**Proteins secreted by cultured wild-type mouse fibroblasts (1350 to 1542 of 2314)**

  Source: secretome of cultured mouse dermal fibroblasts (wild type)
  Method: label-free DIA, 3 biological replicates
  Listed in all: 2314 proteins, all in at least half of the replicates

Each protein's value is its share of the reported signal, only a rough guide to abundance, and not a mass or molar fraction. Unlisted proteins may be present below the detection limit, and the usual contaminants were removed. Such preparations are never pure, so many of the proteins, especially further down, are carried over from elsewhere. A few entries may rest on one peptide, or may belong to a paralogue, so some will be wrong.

gene	accession	amount (ppm)	usual location
Washc2	Q6PGL7	64	early endosome membrane and cell membrane
Poglut2	Q9JHP7	64	endoplasmic reticulum
Rragc	Q99K70	64	cytoplasm and nucleus
Arl8a/Arl8b	Q8VEH3	64	late endosome membrane and lysosome
Flii	Q9JJ28	64	nucleus and cytoplasm
Bsg	P18572	64	cell membrane and photoreceptor inner segment
Lars1	Q8BMJ2	64	cytoplasm
Cops2	P61202	64	cytoplasm and nucleus
Mapk14	P47811	64	cytoplasm and nucleus
Paics	Q9DCL9	64	
Nudcd2	Q9CQ48	64	chromosome and centromere
Sema7a	Q9QUR8	63	cell membrane
Cbx3	P23198	63	nucleus
Enah	Q03173	63	cytoplasm and cytoskeleton
Rpia	P47968	63	
Rbfox2/Rbfox3/Rbfox1	Q8BP71	63	nucleus and cytoplasm
Rpl38	Q9JJI8	63	cytoplasm
Gmps	Q3THK7	63	cytoplasm and cytosol
Atp5f1d	Q9D3D9	62	mitochondrion
Dnajc8	Q6NZB0	62	nucleus
Mat2b	Q99LB6	62	
Purb	O35295	62	nucleus
Ctbp2/Ctbp1	P56546	62	nucleus and synapse
Sec23ip	Q6NZC7	62	cytoplasmic vesicle and copii-coated vesicle membrane
Ppp1r12c	Q3UMT1	62	cytoplasm and cytoskeleton
Eif3f	Q9DCH4	62	cytoplasm
Lzic	Q8K3C3	62	
Crot	Q9DC50	62	peroxisome
Chm	Q9QXG2	62	cytoplasm and cytosol
Cryzl1	Q921W4	62	early endosome
AW551984	Q8BGF0	62	
Rabggta	Q9JHK4	62	
Chmp2b	Q8BJF9	62	cytoplasm and cytosol
Sap18	O55128	62	nucleus and cytoplasm
Cops7a	Q9CZ04	61	cytoplasm and nucleus
Ssbp1	Q9CYR0	61	mitochondrion
Rpl19	P84099	61	cytoplasm
Smap1	Q91VZ6	61	cell membrane
Tbl1xr1/Tbl1x	Q8BHJ5	61	nucleus
Pdgfrb	P05622	61	cell membrane and cytoplasmic vesicle
Dync1li2	Q6PDL0	61	cytoplasm and cytoskeleton
Adrm1	Q9JKV1	61	cytoplasm and nucleus
Rap1gds1	E9Q912	61	cytoplasm and cytosol
Csde1	Q91W50	61	cytoplasm and stress granule
Rpl23	P62830	61	cytoplasm
Ube4b	Q9ES00	61	cytoplasm and nucleus
Mri1	Q9CQT1	61	cytoplasm and nucleus
Samhd1	Q60710	60	nucleus and chromosome
Csrp2	P97314	60	nucleus
Usp9y/Usp9x	F8VPU6	60	
Tmsb4x	P20065	60	cytoplasm and cytoskeleton
Rps23	P62267	60	cytoplasm and cytosol
Bcl2l13	P59017	60	mitochondrion
Gorasp2	Q99JX3	60	Golgi and endoplasmic reticulum
Ppp2r5d	Q7TNL5	60	
Bag6	Q9Z1R2	60	cytoplasm and cytosol
Cxcl12	P40224	60	secreted
Rragb/Rraga	Q6NTA4	60	cytoplasm and lysosome
Jag1	Q9QXX0	60	membrane and cell membrane
Rab14	Q91V41	60	recycling endosome and early endosome membrane
Wdr77	Q99J09	60	nucleus and cytoplasm
Kpna4	O35343	59	cytoplasm and nucleus
Ube2o	Q6ZPJ3	59	cytoplasm and nucleus
Eif4g2	Q62448	59	
Selenom	Q8VHC3	59	cytoplasm and perinuclear region
Rps6	P62754	59	cytoplasm and nucleus
Uchl5	Q9WUP7	59	cytoplasm and nucleus
Hmgcs1	Q8JZK9	59	cytoplasm
Casp3	P70677	59	cytoplasm
Pdcd10	Q8VE70	59	cytoplasm and Golgi
Hagh	Q99KB8	59	mitochondrion and cytoplasm
Cstf3	Q99LI7	59	nucleus
Eif3c	Q8R1B4	59	cytoplasm
Nap1l4	Q78ZA7	59	nucleus and cytoplasm
Mars1	Q68FL6	59	cytoplasm and cytosol
Pofut1	Q91ZW2	59	endoplasmic reticulum
Nt5c	Q9JM14	59	cytoplasm
Cd63	P41731	59	cell membrane and lysosome
Mthfd2	P18155	59	mitochondrion
Ttll12	Q3UDE2	58	cytoplasm and midbody
Ube2h	P62257	58	
Sdc4	O35988	58	membrane and secreted
Mien1	Q9CQ86	58	cytoplasm and cytosol
Aifm1	Q9Z0X1	58	mitochondrion and cytoplasm
Efhd2	Q9D8Y0	58	membrane raft
Fam114a1	Q9D281	58	cytoplasm
Golim4	Q8BXA1	58	Golgi and endosome membrane
Kctd12	Q6WVG3	58	presynaptic cell membrane and postsynaptic cell membrane
Arih1	Q9Z1K5	58	cytoplasm and nucleus
Gnai2/Gnat3/Gnai3/…	P08752	58	cytoplasm and cytoskeleton
Prnp	P04925	58	cell membrane and Golgi
Gpx3	P46412	58	secreted
Rpl18	P35980	58	cytoplasm and cytosol
Tinagl1	Q99JR5	58	secreted
Eif4a3	Q91VC3	58	nucleus and cytoplasm
Hspa13	Q8BM72	58	microsome and endoplasmic reticulum
Hnrnpl	Q8R081	58	nucleus and nucleoplasm
Stat3	P42227	57	cytoplasm and nucleus
Sdf2l1	Q9ESP1	57	endoplasmic reticulum
Pappa	Q8R4K8	57	secreted
Larp4	Q8BWW4	57	cytoplasm and stress granule
Aplp1	Q03157	57	cell membrane and cytoplasm
Srpx	Q9R0M3	57	
Crlf1	Q9JM58	57	secreted
Acp2	P24638	57	lysosome
Glrx	Q9QUH0	56	cytoplasm
Nedd4l	Q8CFI0	56	cytoplasm and Golgi
Bag2	Q91YN9	56	
Clasp1	Q80TV8	56	cytoplasm and cytoskeleton
Zpr1	Q62384	56	nucleus and cytoplasm
Eif3h	Q91WK2	56	cytoplasm
Farsb	Q9WUA2	56	cytoplasm
Hcfc1	Q61191	56	nucleus and cytoplasm
Klk8	Q61955	56	secreted and cytoplasm
Appl1	Q8K3H0	56	early endosome membrane and nucleus
Ndufs6	P52503	56	mitochondrion
Atp6v1h	Q8BVE3	56	cytoplasmic vesicle and clathrin-coated vesicle membrane
Anxa3	O35639	56	
Clip2	Q9Z0H8	56	cytoplasm and cytoskeleton
Mcm7	Q61881	56	nucleus and chromosome
Pgghg	Q8BP56	56	
Arhgef1	Q61210	56	cytoplasm and membrane
Eea1	Q8BL66	56	cytoplasm and early endosome membrane
Yes1/Fyn/Src	Q04736	56	cell membrane and cytoplasm
Dstyk	Q6XUX1	56	cytoplasm and cell membrane
Txlna	Q6PAM1	56	
Tubb3	Q9ERD7	55	cytoplasm and cytoskeleton
Cobll1	Q3UMF0	55	
Adam10	O35598	55	cell membrane and Golgi
F3	P20352	55	membrane
Usp39	Q3TIX9	55	nucleus
Spag9/Mapk8ip3	Q58A65	55	cytoplasm and perinuclear region
Rangap1	P46061	55	cytoplasm and nucleus
Igfbp3	P47878	55	secreted
Chmp3	Q9CQ10	55	cytoplasm and cytosol
Dpy30	Q99LT0	55	nucleus and Golgi
Safb	D3YXK2	55	nucleus
Picalm	Q7M6Y3	55	cell membrane and membrane
Serpinb2	P12388	55	cytoplasm and secreted
Necap1	Q9CR95	55	cytoplasmic vesicle and clathrin-coated vesicle membrane
Plxnb2	B2RXS4	55	cell membrane
Ppm1f	Q8CGA0	55	
Tfrc	Q62351	55	cell membrane and melanosome
Aamp	J3QN89	55	
Tardbp	Q921F2	55	nucleus and cytoplasm
Dera	Q91YP3	55	cytoplasm and cytoplasmic granule
Furin	P23188	55	Golgi and cell membrane
Ddx1	Q91VR5	55	nucleus and cytoplasm
Oxr1	Q4KMM3	54	mitochondrion and nucleus
Rheb	Q921J2	54	endomembrane system and lysosome
Ublcp1	Q8BGR9	54	nucleus
Vasp	P70460	54	cytoplasm and cytoskeleton
Ctnnb1/Jup	Q02248	54	cytoplasm and nucleus
Macf1	Q9QXZ0	54	cytoplasm and cytoskeleton
Dnajb11	Q99KV1	54	endoplasmic reticulum
Supt5h	O55201	54	nucleus
Eif1a	Q60872	54	cytoplasm
Dpp9	Q8BVG4	54	cytoplasm and cytosol
Eif5	P59325	54	cytoplasm
Rhoc	Q62159	54	cell membrane and cleavage furrow
Colgalt1	Q8K297	54	endoplasmic reticulum
Sqstm1	Q64337	54	cytoplasmic vesicle and autophagosome
Irf2bp2/Irf2bpl	E9Q1P8	54	cytoplasm and nucleus
Actr10	Q9QZB7	54	cytoplasm and cytoskeleton
Fut11	Q8BHC9	54	endoplasmic reticulum
Dnaaf10	Q8BGF3	54	dynein axonemal particle
Alyref/Alyref2	O08583	53	nucleus and cytoplasm
Smoc2	Q8CD91	53	secreted and extracellular space
Phldb1	Q6PDH0	53	
Apoe	P08226	53	secreted and extracellular space
Mad2l1	Q9Z1B5	53	nucleus and chromosome
Aplp2	Q06335	53	cell membrane and nucleus
Aldh1a3	Q9JHW9	53	cytoplasm
Nudt21	Q9CQF3	53	nucleus and cytoplasm
Xpot	Q9CRT8	53	nucleus and cytoplasm
Matn2	O08746	53	secreted
Cdh3	P10287	53	cell membrane
Dnajb4	Q9D832	53	cytoplasm and cell membrane
Npepl1	Q6NSR8	53	
Cln5	Q3UMW8	52	lysosome and membrane
Lman1	Q9D0F3	52	endoplasmic reticulum and Golgi
Ckap4	Q8BMK4	52	endoplasmic reticulum and cell membrane
H1-5	P43276	52	nucleus and chromosome
Ppm1b	P36993	52	cytoplasm and cytosol
Ctsh	P49935	52	lysosome
Cgref1	Q8R1U2	52	secreted
Ang	P21570	52	secreted and nucleus
Slit2	Q9R1B9	52	secreted
Usp7	Q6A4J8	52	nucleus and cytoplasm
Mt2	P02798	52	
Mfap4	Q9D1H9	52	secreted and extracellular space
Sumf1	Q8R0F3	52	endoplasmic reticulum
Nploc4	P60670	51	cytoplasm and cytosol